# Mus musculus Ccdc80 – Coiled-coil domain-containing protein 80

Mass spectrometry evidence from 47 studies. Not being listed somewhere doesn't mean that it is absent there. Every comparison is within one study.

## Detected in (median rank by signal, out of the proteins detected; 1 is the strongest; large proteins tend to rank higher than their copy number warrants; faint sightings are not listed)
  podocytes [no. 310 of 7400 (1 study)]
  nucleus pulposus [no. 340 of 4300 (1 study)]
  lung fibroblasts [no. 1200 of 7100 (1 study)]
  blood plasma [no. 750 of 2400 (1 study)]
  tendon [no. 1200 of 2300 (1 study)]
  thoracic aorta [no. 2300 of 7900 (1 study)]
  aortic arch [no. 1200 of 1700 (1 study)]
  hepatoma cells [no. 2800 of 8600 (1 study)]
  MEF cells [no. 2300 of 5100 (1 study)]
  embryonic fibroblasts [no. 3200 of 6500 (9 studies, middle half 1700 to 3900)]
  paw skin [no. 3500 of 6900 (2 studies, 2700 to 4300)]
  visceral adipose tissue [no. 4000 of 8700 (1 study)]
  subcutaneous adipose tissue [no. 4300 of 8700 (1 study)]
  fibroblasts [no. 4100 of 7900 (1 study)]
  tenocytes [no. 3700 of 6200 (1 study)]
  gonadal white adipocytes [no. 5200 of 7600 (1 study)]

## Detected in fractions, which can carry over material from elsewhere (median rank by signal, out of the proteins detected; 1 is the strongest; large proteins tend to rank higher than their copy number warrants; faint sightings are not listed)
  mouse embryonic fibroblasts, extracellular vesicles [no. 10 of 380 (1 study)]
  dermal fibroblasts, extracellular matrix [no. 15 of 250 (1 study)]
  C2C12 myotubes, culture medium [no. 140 of 1200 (1 study)]
  dermal fibroblasts, culture medium [no. 170 of 1100 (2 studies, 120 to 220)]
  MC3T3-E1 osteoblasts, extracellular vesicles [no. 140 of 650 (1 study)]
  fibroblasts, culture medium [no. 290 of 1900 (2 studies, 210 to 360)]
  MC3T3-E1 cells, matrix vesicles [no. 350 of 1600 (1 study)]

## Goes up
  trametinib plus nintedanib (3 days) vs untreated — secreted proteins in concentrated culture supernatant of mouse 9091 pancreatic cancer cells — 33x (n=3)
  trametinib plus nintedanib (7 days) vs untreated — secreted proteins in concentrated culture supernatant of mouse 9091 pancreatic cancer cells — 36x (n=3)
  high-fat diet vs normal chow diet — aorta arch of adult male Ldlr-/- mice — 3.2x (n=5)
  high-fat diet vs regular chow diet, 6 months — aorta of Ldlr-deficient mice — 4.5x (n=4)
  smooth muscle Srf knockout vs Cre-negative control — whole aorta of Srf-floxed mice treated with tamoxifen — 2.2x (n=6)
  CYLD-deficient vs wild-type, day 3 of reprogramming — mouse embryonic fibroblasts and early iPSC colonies during reprogramming with Yamanaka factors — quantified only in KO day 3 (n=3)
  tirapazamine-resistant subline (kept in 5 µM tirapazamine) vs parental line — mouse MH22a hepatoma cells — 3.1x (n=3)
  smooth muscle-specific LRP1 knockout vs wild type — superior mesenteric artery of 14-week-old mice — quantified only in LRP1 knockout (n=4)

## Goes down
  obese vs lean mice, SEC-isolated AdEVs — adipocyte-derived extracellular vesicles from epididymal white adipose tissue of male C57BL/6J mice, isolated by size-exclusion chromatography — 2.3x (n=4)
  adenine-induced chronic kidney disease vs control diet, both vehicle-treated — tibial cortical bone of adult male C57BL/6JCrl mice with bone marrow removed — 2.1x (n=5)
  medium from Atg7 knockout adipocytes vs medium from wild type adipocytes, both on high-fat diet — medium conditioned for 24 h by gonadal white adipose tissue adipocytes from high-fat-diet-fed mice — 5.8x (n=4)
  450 mOsm/l medium vs 350 mOsm/l control, both at 37 °C — quiescent primary lung fibroblasts from mice, grown to confluence in culture — 1.4x (n=2)
  32 °C vs 37 °C, both in 350 mOsm/l medium — quiescent primary lung fibroblasts from mice, grown to confluence in culture — 1.4x (n=2)
  Erk1 R84H vs wild-type Erk1, day 3 — NIH3T3 mouse fibroblast stable clones expressing human Erk1 — 2.1x (n=3)
  BB94 vs DMSO — conditioned medium of cultured pancreatic cancer cells derived from KPCP mouse tumors — 1.6x (n=3)
  14-week-old vs 4-week-old females — paw skin (dermis and epidermis) of C57BL/6J mice — 1.8x (n=4)
  siRNA knockdown vs negative control siRNA — cultured NG2-positive pericytes from mouse skin — 1.6x (n=3)
  imiquimod with vehicle gel vs vehicle gel only — back skin of adult mice — 2.7x (n=6)

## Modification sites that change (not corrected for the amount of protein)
  T515 phosphorylation (Q8R2G6): dexamethasone vs untreated, both insulin-stimulated — mouse 3T3-L1 adipocytes differentiated in culture — 5.7x lower (n=4)
  T515 phosphorylation (Q8R2G6): dexamethasone vs untreated, both unstimulated — mouse 3T3-L1 adipocytes differentiated in culture — 3x lower (n=4)